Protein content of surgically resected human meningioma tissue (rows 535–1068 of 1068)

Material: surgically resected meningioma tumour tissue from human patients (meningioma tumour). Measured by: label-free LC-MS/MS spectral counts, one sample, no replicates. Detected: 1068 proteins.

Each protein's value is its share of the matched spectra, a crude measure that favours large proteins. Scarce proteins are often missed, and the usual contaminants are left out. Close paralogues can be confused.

rank	symbol	protein name	share (ppm)
535	KHSRP	Far upstream element-binding protein 2	470
536	AEBP1	Adipocyte enhancer-binding protein 1	470
537	MTDH	Protein LYRIC	470
538	PRPF8	Pre-mRNA-processing-splicing factor 8	470
539	KANK2	KN motif and ankyrin repeat domain-containing protein 2	470
540	HNRNPUL2	Heterogeneous nuclear ribonucleoprotein U-like protein 2	470
541	ALDH1L2	Mitochondrial 10-formyltetrahydrofolate dehydrogenase	470
542	ITPR3	Inositol 1,4,5-trisphosphate-gated calcium channel ITPR3	470
543	EIF4G1	Eukaryotic translation initiation factor 4 gamma 1	470
544	ANK2	Ankyrin-2	470
545	MAP2K1	Dual specificity mitogen-activated protein kinase kinase 1	470
546	RPS4X	Small ribosomal subunit protein eS4, X isoform	470
547	PSMD2	26S proteasome non-ATPase regulatory subunit 2	470
548	TRIM25	E3 ubiquitin/ISG15 ligase TRIM25	470
549	ATP5F1C	ATP synthase F(1) complex subunit gamma, mitochondrial	390
550	COPB2	Coatomer subunit beta'	390
551	SDHB	Succinate dehydrogenase [ubiquinone] iron-sulfur subunit, mitochondrial	390
552	SNCA	Alpha-synuclein	390
553	EIF2S3	Eukaryotic translation initiation factor 2 subunit 3	390
554	ATP5PO	ATP synthase peripheral stalk subunit OSCP, mitochondrial	390
555	LSP1	Lymphocyte-specific protein 1	390
556	LRPAP1	Alpha-2-macroglobulin receptor-associated protein	390
557	RPL12	Large ribosomal subunit protein uL11	390
558	GATM	Glycine amidinotransferase, mitochondrial	390
559	ERP29	Endoplasmic reticulum resident protein 29	390
560	TTR	Transthyretin	390
561	PRKACA	cAMP-dependent protein kinase catalytic subunit alpha	390
562	DLD	Dihydrolipoyl dehydrogenase, mitochondrial	390
563	SNRNP70	U1 small nuclear ribonucleoprotein 70 kDa	390
564	COL4A2	Collagen alpha-2(IV) chain	390
565	DBI	Acyl-CoA-binding protein	390
566	ATP1B1	Sodium/potassium-transporting ATPase subunit beta-1	390
567	SLC25A1	Tricarboxylate transport protein, mitochondrial	390
568	AK1	Adenylate kinase isoenzyme 1	390
569	CALU	Calumenin	390
570	CLEC3B	Tetranectin	390
571	CRYAB	Alpha-crystallin B chain	390
572	ALDH3A2	Aldehyde dehydrogenase family 3 member A2	390
573	ALYREF	THO complex subunit 4	390
574	RAD23B	UV excision repair protein RAD23 homolog B	390
575	CNPY2	Protein canopy homolog 2	390
576	ARL6IP5	PRA1 family protein 3	390
577	ATP5PD	ATP synthase peripheral stalk subunit d, mitochondrial	390
578	SOD1	Superoxide dismutase [Cu-Zn]	390
579	CTSB	Cathepsin B	390
580	SLC2A1	Solute carrier family 2, facilitated glucose transporter member 1	390
581	MPST	3-mercaptopyruvate sulfurtransferase	390
582	TALDO1	Transaldolase	390
583	TMSB10	Thymosin beta-10	390
584	S100A13	Protein S100-A13	390
585	API5	Apoptosis inhibitor 5	390
586	TINAGL1	Tubulointerstitial nephritis antigen-like	390
587	PHPT1	14 kDa phosphohistidine phosphatase	390
588	VAPA	Vesicle-associated membrane protein-associated protein A	390
589	CSTB	Cystatin-B	390
590	HNRNPH3	Heterogeneous nuclear ribonucleoprotein H3	390
591	MFAP4	Microfibril-associated glycoprotein 4	390
592	B2M	Beta-2-microglobulin	390
593	TUBB4B	Tubulin beta-4B chain	390
594	APPL1	DCC-interacting protein 13-alpha	390
595	RPS14	Small ribosomal subunit protein uS11	390
596	VPS29	Vacuolar protein sorting-associated protein 29	390
597	ERH	Enhancer of rudimentary homolog	390
598	RHOG	Rho-related GTP-binding protein RhoG	390
599	SRSF3	Serine/arginine-rich splicing factor 3	390
600	C1QBP	Complement component 1 Q subcomponent-binding protein, mitochondrial	390
601	RBM39	RNA-binding protein 39	390
602	ELOB	Elongin-B	390
603	SEC23A	Protein transport protein Sec23A	390
604	PSMD5	26S proteasome non-ATPase regulatory subunit 5	390
605	HSD17B12	Very-long-chain 3-oxoacyl-CoA reductase	390
606	TOR1AIP1	Torsin-1A-interacting protein 1	390
607	ERMP1	Endoplasmic reticulum metallopeptidase 1	390
608	FERMT3	Fermitin family homolog 3	390
609	NAP1L4	Nucleosome assembly protein 1-like 4	390
610	TMT1A	Thiol S-methyltransferase TMT1A	390
611	SAR1A	Small COPII coat GTPase SAR1A	390
612	HEBP1	Heme-binding protein 1	390
613	PARVA	Alpha-parvin	390
614	PNP	Purine nucleoside phosphorylase	390
615	SERPING1	Plasma protease C1 inhibitor	390
616	DYNC1LI2	Cytoplasmic dynein 1 light intermediate chain 2	390
617	RAB2A	Ras-related protein Rab-2A	390
618	U2AF2	Splicing factor U2AF 65 kDa subunit	390
619	XPO1	Exportin-1	390
620	ANXA11	Annexin A11	390
621	CAMK2D	Calcium/calmodulin-dependent protein kinase type II subunit delta	390
622	ISLR	Immunoglobulin superfamily containing leucine-rich repeat protein	390
623	PLXNB2	Plexin-B2	390
624	CS	Citrate synthase, mitochondrial	390
625	CMPK1	UMP-CMP kinase	390
626	PSMC2	26S proteasome regulatory subunit 7	390
627	PSMC4	26S proteasome regulatory subunit 6B	390
628	IDH2	Isocitrate dehydrogenase [NADP], mitochondrial	390
629	NDUFV1	NADH dehydrogenase [ubiquinone] flavoprotein 1, mitochondrial	390
630	GALK1	Galactokinase	390
631	CAPZA1	F-actin-capping protein subunit alpha-1	390
632	CDH11	Cadherin-11	390
633	PSMA1	Proteasome subunit alpha type-1	390
634	LAMA2	Laminin subunit alpha-2	390
635	GSTM3	Glutathione S-transferase Mu 3	390
636	NPM1	Nucleophosmin	390
637	PGLS	6-phosphogluconolactonase	390
638	GSR	Glutathione reductase, mitochondrial	390
639	SERPINC1	Antithrombin-III	390
640	SERPINA3	Alpha-1-antichymotrypsin	390
641	APOD	Apolipoprotein D	390
642	RPLP0	Large ribosomal subunit protein uL10	390
643	PDHA1	Pyruvate dehydrogenase E1 component subunit alpha, somatic form, mitochondrial	390
644	MYL12A	Myosin regulatory light chain 12A	390
645	PTPRC	Receptor-type tyrosine-protein phosphatase C	390
646	PDHB	Pyruvate dehydrogenase E1 component subunit beta, mitochondrial	390
647	ADH5	Alcohol dehydrogenase class-3	390
648	ALAD	Delta-aminolevulinic acid dehydratase	390
649	DARS1	Aspartate--tRNA ligase, cytoplasmic	390
650	GOT1	Aspartate aminotransferase, cytoplasmic	390
651	CORO7	Coronin-7	390
652	GSTT1	Glutathione S-transferase theta-1	390
653	COPS2	COP9 signalosome complex subunit 2	390
654	STOML2	Stomatin-like protein 2, mitochondrial	390
655	PPFIBP1	Liprin-beta-1	390
656	LPP	Lipoma-preferred partner	390
657	ACSF2	Medium-chain acyl-CoA ligase ACSF2, mitochondrial	390
658	IARS2	Isoleucine--tRNA ligase, mitochondrial	390
659	RPS16	Small ribosomal subunit protein uS9	390
660	PALS2	Protein PALS2	390
661	HACD3	Very-long-chain (3R)-3-hydroxyacyl-CoA dehydratase 3	390
662	DBNL	Drebrin-like protein	390
663	DNPEP	Aspartyl aminopeptidase	390
664	MAP1S	Microtubule-associated protein 1S	390
665	PA2G4	Proliferation-associated protein 2G4	390
666	EIF3L	Eukaryotic translation initiation factor 3 subunit L	390
667	MTCH2	Mitochondrial carrier homolog 2	390
668	AP2A2	AP-2 complex subunit alpha-2	390
669	ENO2	Gamma-enolase	390
670	FUBP1	Far upstream element-binding protein 1	390
671	PDXK	Pyridoxal kinase	390
672	COPE	Coatomer subunit epsilon	390
673	ATL3	Atlastin-3	390
674	CYRIB	CYFIP-related Rac1 interactor B	390
675	AOX1	Aldehyde oxidase	390
676	PSMD6	26S proteasome non-ATPase regulatory subunit 6	390
677	HDLBP	Vigilin	390
678	FKBP3	Peptidyl-prolyl cis-trans isomerase FKBP3	390
679	MFGE8	Lactadherin	390
680	PTPN13	Tyrosine-protein phosphatase non-receptor type 13	390
681	DCTN2	Dynactin subunit 2	390
682	CKAP5	Cytoskeleton-associated protein 5	390
683	TTLL12	Tubulin--tyrosine ligase-like protein 12	390
684	EIF3A	Eukaryotic translation initiation factor 3 subunit A	390
685	RCN1	Reticulocalbin-1	390
686	ELAVL1	ELAV-like protein 1	390
687	DECR1	2,4-dienoyl-CoA reductase [(3E)-enoyl-CoA-producing], mitochondrial	390
688	SEPTIN11	Septin-11	310
689	CUTA	Protein CutA	310
690	DNAJC13	DnaJ homolog subfamily C member 13	310
691	PDCD6	Programmed cell death protein 6	310
692	AKR7A2	Aflatoxin B1 aldehyde reductase member 2	310
693	TBCA	Tubulin-specific chaperone A	310
694	PSMD10	26S proteasome non-ATPase regulatory subunit 10	310
695	STX7	Syntaxin-7	310
696	CASK	Peripheral plasma membrane protein CASK	310
697	SDCBP	Syntenin-1	310
698	RTCB	RNA-splicing ligase RtcB homolog	310
699	SNX1	Sorting nexin-1	310
700	RAB10	Ras-related protein Rab-10	310
701	DDAH1	N(G),N(G)-dimethylarginine dimethylaminohydrolase 1	310
702	THRAP3	Thyroid hormone receptor-associated protein 3	310
703	HLA-DRA	HLA class II histocompatibility antigen, DR alpha chain	310
704	XPO7	Exportin-7	310
705	SLC25A13	Electrogenic aspartate/glutamate antiporter SLC25A13, mitochondrial	310
706	SMC3	Structural maintenance of chromosomes protein 3	310
707	RUVBL1	RuvB-like 1	310
708	NDUFB4	NADH dehydrogenase [ubiquinone] 1 beta subcomplex subunit 4	310
709	S100A16	Protein S100-A16	310
710	ACADM	Medium-chain specific acyl-CoA dehydrogenase, mitochondrial	310
711	PCNA	Proliferating cell nuclear antigen	310
712	PTGR1	Prostaglandin reductase 1	310
713	LRRC59	Leucine-rich repeat-containing protein 59	310
714	AP2M1	AP-2 complex subunit mu	310
715	FAM120A	Constitutive coactivator of PPAR-gamma-like protein 1	310
716	PSMD1	26S proteasome non-ATPase regulatory subunit 1	310
717	ADI1	Acireductone dioxygenase	310
718	NANS	N-acetylneuraminate-9-phosphate synthase	310
719	CHCHD3	MICOS complex subunit MIC19	310
720	FBLN5	Fibulin-5	310
721	CORO1C	Coronin-1C	310
722	CRYL1	Lambda-crystallin homolog	310
723	HEBP2	Heme-binding protein 2	310
724	RPS7	Small ribosomal subunit protein eS7	310
725	CRK	Adapter molecule crk	310
726	ATP5F1D	ATP synthase F(1) complex subunit delta, mitochondrial	310
727	PF4V1	Platelet factor 4 variant	310
728	TUBA1A	Tubulin alpha-1A chain	310
729	NACA	Nascent polypeptide-associated complex subunit alpha	310
730	SRSF6	Serine/arginine-rich splicing factor 6	310
731	CBX3	Chromobox protein homolog 3	310
732	S100A4	Protein S100-A4	310
733	UBTF	Nucleolar transcription factor 1	310
734	RPL7	Large ribosomal subunit protein uL30	310
735	PSMB1	Proteasome subunit beta type-1	310
736	CSRP1	Cysteine and glycine-rich protein 1	310
737	PTPRE	Receptor-type tyrosine-protein phosphatase epsilon	310
738	EEF1B2	Elongation factor 1-beta	310
739	PSMA2	Proteasome subunit alpha type-2	310
740	TPP2	Tripeptidyl-peptidase 2	310
741	RPL6	Large ribosomal subunit protein eL6	310
742	SERPINB1	Leukocyte elastase inhibitor	310
743	BSG	Basigin	310
744	RPS9	Small ribosomal subunit protein uS4	310
745	ATP1B3	Sodium/potassium-transporting ATPase subunit beta-3	310
746	MANF	Mesencephalic astrocyte-derived neurotrophic factor	310
747	SNU13	NHP2-like protein 1	310
748	UBE2N	Ubiquitin-conjugating enzyme E2 N	310
749	ANKFY1	Rabankyrin-5	310
750	AIP	AH receptor-interacting protein	310
751	STAB1	Stabilin-1	310
752	CCN3	CCN family member 3	310
753	NDUFV2	NADH dehydrogenase [ubiquinone] flavoprotein 2, mitochondrial	310
754	COX5A	Cytochrome c oxidase subunit 5A, mitochondrial	310
755	CAST	Calpastatin	310
756	SCP2	Sterol carrier protein 2	310
757	FBLN1	Fibulin-1	310
758	TARS1	Threonine--tRNA ligase 1, cytoplasmic	310
759	FKBP2	Peptidyl-prolyl cis-trans isomerase FKBP2	310
760	PSMA5	Proteasome subunit alpha type-5	310
761	STIP1	Stress-induced-phosphoprotein 1	310
762	GGT5	Glutathione hydrolase 5 proenzyme	310
763	LONP1	Lon protease homolog, mitochondrial	310
764	DLST	Dihydrolipoyllysine-residue succinyltransferase component of 2-oxoglutarate dehydrogenase complex, mitochondrial	310
765	RBMX	RNA-binding motif protein, X chromosome	310
766	EIF4A3	Eukaryotic initiation factor 4A-III	310
767	RPL3	Large ribosomal subunit protein uL3	310
768	STAT3	Signal transducer and activator of transcription 3	310
769	CRKL	Crk-like protein	310
770	NSF	Vesicle-fusing ATPase	310
771	RPL27A	Large ribosomal subunit protein uL15	310
772	HK1	Hexokinase-1	310
773	EPB42	Protein 4.2	310
774	PEPD	Xaa-Pro dipeptidase	310
775	GET3	ATPase GET3	310
776	CBR3	Carbonyl reductase [NADPH] 3	310
777	ARF4	ADP-ribosylation factor 4	310
778	EZR	Ezrin	310
779	YWHAG	14-3-3 protein gamma	310
780	CTNNB1	Catenin beta-1	310
781	SYNM	Synemin	310
782	CLIC2	Chloride intracellular channel protein 2	310
783	TXNL1	Thioredoxin-like protein 1	310
784	KPNA6	Importin subunit alpha-7	310
785	HARS1	Histidine--tRNA ligase, cytoplasmic	310
786	SH3GLB2	Endophilin-B2	310
787	GLRX3	Glutaredoxin-3	310
788	ACSL3	Fatty acid CoA ligase Acsl3	310
789	CAVIN2	Caveolae-associated protein 2	310
790	F13A1	Coagulation factor XIII A chain	310
791	C1R	Complement C1r subcomponent	310
792	ITGB2	Integrin beta-2	310
793	PSAP	Prosaposin	310
794	LSS	Lanosterol synthase	310
795	ACAA1	3-ketoacyl-CoA thiolase, peroxisomal	310
796	GNAQ	Guanine nucleotide-binding protein G(q) subunit alpha	310
797	DDB1	DNA damage-binding protein 1	310
798	INF2	Inverted formin-2	310
799	NOMO2	BOS complex subunit NOMO2	310
800	SLC25A24	Mitochondrial adenyl nucleotide antiporter SLC25A24	310
801	FAM114A1	Protein NOXP20	310
802	CCAR2	Cell cycle and apoptosis regulator protein 2	310
803	PSMF1	Proteasome inhibitor PI31 subunit	310
804	RTN4	Reticulon-4	310
805	ISYNA1	Inositol-3-phosphate synthase 1	310
806	APMAP	Adipocyte plasma membrane-associated protein	310
807	GLOD4	Glyoxalase domain-containing protein 4	310
808	SLK	STE20-like serine/threonine-protein kinase	310
809	C11orf54	Ester hydrolase C11orf54	310
810	SRRT	Serrate RNA effector molecule homolog	310
811	TMEM43	Transmembrane protein 43	310
812	TSG101	Tumor susceptibility gene 101 protein	310
813	OTUB1	Ubiquitin thioesterase OTUB1	310
814	TNPO1	Transportin-1	310
815	BCAM	Basal cell adhesion molecule	310
816	DCPS	m7GpppX diphosphatase	310
817	UGP2	UTP--glucose-1-phosphate uridylyltransferase	310
818	RAD50	DNA repair protein RAD50	310
819	SF3A1	Splicing factor 3A subunit 1	310
820	GSTO1	Glutathione S-transferase omega-1	310
821	MRPL12	Large ribosomal subunit protein bL12m	310
822	CACNA2D1	Voltage-dependent calcium channel subunit alpha-2/delta-1	310
823	ALDH18A1	Delta-1-pyrroline-5-carboxylate synthase	310
824	ADAR	Double-stranded RNA-specific adenosine deaminase	310
825	SEC13	Protein SEC13 homolog	310
826	SF3B3	Splicing factor 3B subunit 3	310
827	ARPC4	Actin-related protein 2/3 complex subunit 4	310
828	PSMA6	Proteasome subunit alpha type-6	310
829	ABCE1	ATP-binding cassette sub-family E member 1	310
830	PSMC6	26S proteasome regulatory subunit 10B	310
831	GRB2	Growth factor receptor-bound protein 2	310
832	MARS1	Methionine--tRNA ligase, cytoplasmic	310
833	SSRP1	FACT complex subunit SSRP1	310
834	PICALM	Phosphatidylinositol-binding clathrin assembly protein	310
835	COTL1	Coactosin-like protein	310
836	FGL2	Fibroleukin	310
837	EIF4H	Eukaryotic translation initiation factor 4H	310
838	PFDN2	Prefoldin subunit 2	230
839	SRP68	Signal recognition particle subunit SRP68	230
840	MCCC2	Methylcrotonoyl-CoA carboxylase beta chain, mitochondrial	230
841	DYNLRB1	Dynein light chain roadblock-type 1	230
842	RPRD1B	Regulation of nuclear pre-mRNA domain-containing protein 1B	230
843	NIT2	Omega-amidase NIT2	230
844	XPNPEP1	Xaa-Pro aminopeptidase 1	230
845	PDLIM7	PDZ and LIM domain protein 7	230
846	PDS5B	Sister chromatid cohesion protein PDS5 homolog B	230
847	SACM1L	Phosphatidylinositol-3-phosphatase SAC1	230
848	NUDT4	Diphosphoinositol polyphosphate phosphohydrolase 2	230
849	ECHDC1	Ethylmalonyl-CoA decarboxylase	230
850	PNPO	Pyridoxine-5'-phosphate oxidase	230
851	JCAD	Junctional cadherin 5-associated protein	230
852	TMOD2	Tropomodulin-2	230
853	RCC2	Protein RCC2	230
854	CACYBP	Calcyclin-binding protein	230
855	TES	Testin	230
856	SUCLA2	Succinate--CoA ligase [ADP-forming] subunit beta, mitochondrial	230
857	ABI3	ABI gene family member 3	230
858	EML4	Echinoderm microtubule-associated protein-like 4	230
859	SYNE2	Nesprin-2	230
860	NIBAN1	Protein Niban 1	230
861	UACA	Uveal autoantigen with coiled-coil domains and ankyrin repeats	230
862	CNN3	Calponin-3	230
863	RAB23	Ras-related protein Rab-23	230
864	CROCC	Rootletin	230
865	ECPAS	Proteasome adapter and scaffold protein ECM29	230
866	WDR82	WD repeat-containing protein 82	230
867	COPS6	COP9 signalosome complex subunit 6	230
868	ACOT1	Acyl-coenzyme A thioesterase 1	230
869	STING1	Stimulator of interferon genes protein	230
870	ABI1	Abl interactor 1	230
871	ST13P4	Putative protein FAM10A4	230
872	LRRC57	Leucine-rich repeat-containing protein 57	230
873	RDH13	Retinol dehydrogenase 13	230
874	LEMD2	LEM domain-containing protein 2	230
875	NPLOC4	Nuclear protein localization protein 4 homolog	230
876	UBA3	NEDD8-activating enzyme E1 catalytic subunit	230
877	PLEKHO2	Pleckstrin homology domain-containing family O member 2	230
878	SCFD1	Sec1 family domain-containing protein 1	230
879	SORL1	Sortilin-related receptor	230
880	CCDC47	PAT complex subunit CCDC47	230
881	PBXIP1	Pre-B-cell leukemia transcription factor-interacting protein 1	230
882	ARL8A	ADP-ribosylation factor-like protein 8A	230
883	ERO1A	ERO1-like protein alpha	230
884	SUCLG2	Succinate--CoA ligase [GDP-forming] subunit beta, mitochondrial	230
885	PSMB7	Proteasome subunit beta type-7	230
886	VAT1	Synaptic vesicle membrane protein VAT-1 homolog	230
887	CHP1	Calcineurin B homologous protein 1	230
888	COPS4	COP9 signalosome complex subunit 4	230
889	NUDT9	ADP-ribose pyrophosphatase, mitochondrial	230
890	SFXN3	Sideroflexin-3	230
891	BAZ1B	Tyrosine-protein kinase BAZ1B	230
892	EIF6	Eukaryotic translation initiation factor 6	230
893	PADI2	Protein-arginine deiminase type-2	230
894	SYPL1	Synaptophysin-like protein 1	230
895	RPS10	Small ribosomal subunit protein eS10	230
896	SSR4	Translocon-associated protein subunit delta	230
897	SUCLG1	Succinate--CoA ligase [ADP/GDP-forming] subunit alpha, mitochondrial	230
898	RPS20	Small ribosomal subunit protein uS10	230
899	GMFB	Glia maturation factor beta	230
900	HSPE1	10 kDa heat shock protein, mitochondrial	230
901	PSMC1	26S proteasome regulatory subunit 4	230
902	SNRPD1	Small nuclear ribonucleoprotein Sm D1	230
903	SRSF2	Serine/arginine-rich splicing factor 2	230
904	RCN2	Reticulocalbin-2	230
905	KARS1	Lysine--tRNA ligase	230
906	TMEM205	Transmembrane protein 205	230
907	AKR1C3/AKR1C1	Aldo-keto reductase family 1 member C3	230
908	CISD2	CDGSH iron-sulfur domain-containing protein 2	230
909	IPO9	Importin-9	230
910	NIBAN2	Protein Niban 2	230
911	COPS8	COP9 signalosome complex subunit 8	230
912	CTSZ	Cathepsin Z	230
913	AK3	GTP:AMP phosphotransferase AK3, mitochondrial	230
914	PSME2	Proteasome activator complex subunit 2	230
915	NCKAP1	Nck-associated protein 1	230
916	GSTK1	Glutathione S-transferase kappa 1	230
917	HDGFL3	Hepatoma-derived growth factor-related protein 3	230
918	CTTN	Src substrate cortactin	230
919	RANBP1	Ran-specific GTPase-activating protein	230
920	SRP14	Signal recognition particle 14 kDa protein	230
921	AP3M1	AP-3 complex subunit mu-1	230
922	RAB13	Ras-related protein Rab-13	230
923	USP15	Ubiquitin carboxyl-terminal hydrolase 15	230
924	AFG3L2	Mitochondrial inner membrane m-AAA protease component AFG3L2	230
925	SUPT16H	FACT complex subunit SPT16	230
926	GPC6	Glypican-6	230
927	NDUFB9	NADH dehydrogenase [ubiquinone] 1 beta subcomplex subunit 9	230
928	SCIN	Scinderin	230
929	IGHG4	Immunoglobulin heavy constant gamma 4	230
930	H2AZ1	Histone H2A.Z	230
931	P0DOX2	Immunoglobulin alpha-2 heavy chain	230
932	ALDOC	Fructose-bisphosphate aldolase C	230
933	ORM2	Alpha-1-acid glycoprotein 2	230
934	BIN1	Myc box-dependent-interacting protein 1	230
935	RPL22	Large ribosomal subunit protein eL22	230
936	SURF4	Surfeit locus protein 4	230
937	SELENOF	Selenoprotein F	230
938	PALM	Paralemmin-1	230
939	COL4A1	Collagen alpha-1(IV) chain	230
940	HRG	Histidine-rich glycoprotein	230
941	GATD3	Glutamine amidotransferase-like class 1 domain-containing protein 3, mitochondrial	230
942	CD59	CD59 glycoprotein	230
943	HMGA1	High mobility group protein HMG-I/HMG-Y	230
944	RCC1	Regulator of chromosome condensation	230
945	ATP5PF	ATP synthase peripheral stalk subunit F6, mitochondrial	230
946	AZGP1	Zinc-alpha-2-glycoprotein	230
947	ITIH4	Inter-alpha-trypsin inhibitor heavy chain H4	230
948	PPP1R12A	Protein phosphatase 1 regulatory subunit 12A	230
949	CIRBP	Cold-inducible RNA-binding protein	230
950	NAE1	NEDD8-activating enzyme E1 regulatory subunit	230
951	EFEMP2	EGF-containing fibulin-like extracellular matrix protein 2	230
952	HPRT1	Hypoxanthine-guanine phosphoribosyltransferase	230
953	C9	Complement component C9	230
954	LRG1	Leucine-rich alpha-2-glycoprotein	230
955	PCCB	Propionyl-CoA carboxylase beta chain, mitochondrial	230
956	FABP3	Fatty acid-binding protein, heart	230
957	SSB	Lupus La protein	230
958	UROD	Uroporphyrinogen decarboxylase	230
959	S100A6	Protein S100-A6	230
960	H1-0	Histone H1.0	230
961	HEXB	Beta-hexosaminidase subunit beta	230
962	BPGM	Bisphosphoglycerate mutase	230
963	FH	Fumarate hydratase, mitochondrial	230
964	CD55	Complement decay-accelerating factor	230
965	PFKM	ATP-dependent 6-phosphofructokinase, muscle type	230
966	ITGA5	Integrin alpha-5	230
967	FBP1	Fructose-1,6-bisphosphatase 1	230
968	CTSH	Pro-cathepsin H	230
969	COX5B	Cytochrome c oxidase subunit 5B, mitochondrial	230
970	PRKAR1A	cAMP-dependent protein kinase type I-alpha regulatory subunit	230
971	COX4I1	Cytochrome c oxidase subunit 4 isoform 1, mitochondrial	230
972	GYS1	Glycogen [starch] synthase, muscle	230
973	GSPT1	Eukaryotic peptide chain release factor GTP-binding subunit ERF3A	230
974	NQO1	NAD(P)H dehydrogenase [quinone] 1	230
975	YBX3	Y-box-binding protein 3	230
976	PRKCA	Protein kinase C alpha type	230
977	PLCG1	1-phosphatidylinositol 4,5-bisphosphate phosphodiesterase gamma-1	230
978	AIFM1	Apoptosis-inducing factor 1, mitochondrial	230
979	IPO7	Importin-7	230
980	ENDOD1	Endonuclease domain-containing 1 protein	230
981	NDUFAB1	Acyl carrier protein, mitochondrial	230
982	TPM2	Tropomyosin beta chain	230
983	H2AC21	Histone H2A type 2-B	230
984	HLA-B	HLA class I histocompatibility antigen, B alpha chain	230
985	GNAS	Guanine nucleotide-binding protein G(s) subunit alpha isoforms short	230
986	NONO	Non-POU domain-containing octamer-binding protein	230
987	PDLIM1	PDZ and LIM domain protein 1	230
988	PSMD11	26S proteasome non-ATPase regulatory subunit 11	230
989	PSMD12	26S proteasome non-ATPase regulatory subunit 12	230
990	EIF3F	Eukaryotic translation initiation factor 3 subunit F	230
991	IPO5	Importin-5	230
992	DNM1L	Dynamin-1-like protein	230
993	PSMD14	26S proteasome non-ATPase regulatory subunit 14	230
994	TPP1	Tripeptidyl-peptidase 1	230
995	UFL1	E3 UFM1-protein ligase 1	230
996	BCAT2	Branched-chain-amino-acid aminotransferase, mitochondrial	230
997	TIMM44	Mitochondrial import inner membrane translocase subunit TIM44	230
998	GMDS	GDP-mannose 4,6 dehydratase	230
999	UGDH	UDP-glucose 6-dehydrogenase	230
1000	EIF1B	Eukaryotic translation initiation factor 1b	230
1001	DPM1	Dolichol-phosphate mannosyltransferase subunit 1	230
1002	USO1	General vesicular transport factor p115	230
1003	DKC1	H/ACA ribonucleoprotein complex subunit DKC1	230
1004	DNAJC8	DnaJ homolog subfamily C member 8	230
1005	FLOT1	Flotillin-1	230
1006	ATP5MG	ATP synthase F(0) complex subunit g, mitochondrial	230
1007	KBTBD11	Kelch repeat and BTB domain-containing protein 11	230
1008	OSBP	Oxysterol-binding protein 1	230
1009	PCMT1	Protein-L-isoaspartate(D-aspartate) O-methyltransferase	230
1010	ME2	NAD-dependent malic enzyme, mitochondrial	230
1011	GTF2I	General transcription factor II-I	230
1012	PSMC5	26S proteasome regulatory subunit 8	230
1013	RPS18	Small ribosomal subunit protein uS13	230
1014	RPS11	Small ribosomal subunit protein uS17	230
1015	ETF1	Eukaryotic peptide chain release factor subunit 1	230
1016	CNBP	CCHC-type zinc finger nucleic acid binding protein	230
1017	PPP2CB	Serine/threonine-protein phosphatase 2A catalytic subunit beta isoform	230
1018	RPS6	Small ribosomal subunit protein eS6	230
1019	RPL23	Large ribosomal subunit protein uL14	230
1020	RPL32	Large ribosomal subunit protein eL32	230
1021	PPP2R2A	Serine/threonine-protein phosphatase 2A 55 kDa regulatory subunit B alpha isoform	230
1022	UBE2I	SUMO-conjugating enzyme UBC9	230
1023	PAFAH1B2	Platelet-activating factor acetylhydrolase IB subunit alpha2	230
1024	SLC25A3	Solute carrier family 25 member 3	230
1025	PSMD4	26S proteasome non-ATPase regulatory subunit 4	230
1026	PURA	Transcriptional activator protein Pur-alpha	230
1027	SLC25A11	Mitochondrial 2-oxoglutarate/malate carrier protein	230
1028	KHDRBS1	KH domain-containing, RNA-binding, signal transduction-associated protein 1	230
1029	PAK2	Serine/threonine-protein kinase PAK 2	230
1030	G3BP1	Ras GTPase-activating protein-binding protein 1	230
1031	PTK7	Inactive tyrosine-protein kinase 7	230
1032	EIF3I	Eukaryotic translation initiation factor 3 subunit I	230
1033	MFAP5	Microfibrillar-associated protein 5	230
1034	UBE2V1	Ubiquitin-conjugating enzyme E2 variant 1	230
1035	DYNC1I2	Cytoplasmic dynein 1 intermediate chain 2	230
1036	ILK	Scaffold protein ILK	230
1037	ROCK1	Rho-associated protein kinase 1	230
1038	PSME3	Proteasome activator complex subunit 3	230
1039	AK2	Adenylate kinase 2, mitochondrial	230
1040	TBXAS1	Thromboxane-A synthase	230
1041	DDOST	Dolichyl-diphosphooligosaccharide--protein glycosyltransferase 48 kDa subunit	230
1042	PSMA4	Proteasome subunit alpha type-4	230
1043	PON1	Serum paraoxonase/arylesterase 1	230
1044	RPA1	Replication protein A 70 kDa DNA-binding subunit	230
1045	PSMB5	Proteasome subunit beta type-5	230
1046	MAPK1	Mitogen-activated protein kinase 1	230
1047	PPIF	Peptidyl-prolyl cis-trans isomerase F, mitochondrial	230
1048	SHMT2	Serine hydroxymethyltransferase, mitochondrial	230
1049	MPI	Mannose-6-phosphate isomerase	230
1050	PFN2	Profilin-2	230
1051	SPR	Sepiapterin reductase	230
1052	DEK	Protein DEK	230
1053	RPS19	Small ribosomal subunit protein eS19	230
1054	MNDA	Myeloid cell nuclear differentiation antigen	230
1055	ARHGDIB	Rho GDP-dissociation inhibitor 2	230
1056	MCAM	Cell surface glycoprotein MUC18	230
1057	SSR1	Translocon-associated protein subunit alpha	230
1058	RECQL	ATP-dependent DNA helicase Q1	230
1059	ARCN1	Coatomer subunit delta	230
1060	SARS1	Serine--tRNA ligase, cytoplasmic	230
1061	IDH3A	Isocitrate dehydrogenase [NAD] subunit alpha, mitochondrial	230
1062	SERPINB9	Serpin B9	230
1063	PLCD1	1-phosphatidylinositol 4,5-bisphosphate phosphodiesterase delta-1	230
1064	HCFC1	Host cell factor 1	230
1065	PSMD7	26S proteasome non-ATPase regulatory subunit 7	230
1066	CNN1	Calponin-1	230
1067	NDUFA8	NADH dehydrogenase [ubiquinone] 1 alpha subcomplex subunit 8	230
1068	SRPRB	Signal recognition particle receptor subunit beta	230